Arabidopsis thaliana At4g18810 – NAD(P)-binding Rossmann-fold superfamily protein [AT4G18810]

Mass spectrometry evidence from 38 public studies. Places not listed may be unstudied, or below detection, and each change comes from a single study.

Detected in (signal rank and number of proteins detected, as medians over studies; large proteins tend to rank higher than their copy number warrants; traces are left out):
- leaf epidermis (Arabidopsis thaliana with Fusarium graminearum) — #740 of 3600 (1 study)
- leaf — #640 of 2700 (10 studies, middle half 520 to 910)
- seedling (Arabidopsis thaliana with Actinacidiphila bryophytorum) — #660 of 2400 (1 study)
- seedling (Arabidopsis thaliana with Actinacidiphila cocklensis) — #680 of 2400 (1 study)
- seedling — #880 of 3800 (14 studies, middle half 670 to 1200)
- leaf epidermis — #940 of 3700 (1 study)
- rosette — #940 of 3100 (4 studies, 590 to 1100)
- whole plant — #1200 of 4600 (5 studies, 640 to 4900)
- seed — #2000 of 7800 (1 study)
- shoot — #1700 of 5000 (2 studies, 460 to 2900)

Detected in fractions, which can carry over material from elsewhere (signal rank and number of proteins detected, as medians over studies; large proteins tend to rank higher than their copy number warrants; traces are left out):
- leaf, ammonium sulfate fraction — #210 of 1300 (1 study)

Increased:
- 24 h white light vs 0 h (etiolated) [whole seedlings of Arabidopsis thaliana Col-0 grown 3 days in the dark]: 3.8x (n=3)
- 48 h white light vs 0 h (etiolated) [whole seedlings of Arabidopsis thaliana Col-0 grown 3 days in the dark]: 6.1x (n=3)
- 72 h white light vs 0 h (etiolated) [whole seedlings of Arabidopsis thaliana Col-0 grown 3 days in the dark]: 6.6x (n=3)
- 96 h white light vs 0 h (etiolated) [whole seedlings of Arabidopsis thaliana Col-0 grown 3 days in the dark]: 6.6x (n=3)

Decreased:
- pNHP1 line vs wild type [leaves of 28-day-old Arabidopsis thaliana plants]: 1.6x (n=3)
- pNHP2 line vs wild type [leaves of 28-day-old Arabidopsis thaliana plants]: 1.8x (n=3)
- lincomycin vs untreated, in Col-0 [6-day-old Arabidopsis thaliana Col-0 seedlings]: 3.8x (n=3)
- nitrogen starvation vs control with nitrogen [Arabidopsis thaliana Col-0 plants]: 2x (n=4)
- nitrogen starvation vs control with nitrogen, in atg5 knockout [Arabidopsis thaliana plants]: 3.9x (n=4)
- nitrogen starvation vs control with nitrogen, in atg7 knockout [Arabidopsis thaliana plants]: 2.1x (n=4)
- nitrogen starvation vs control with nitrogen, in atg8 nine-gene mutant [Arabidopsis thaliana plants]: 2.2x (n=4)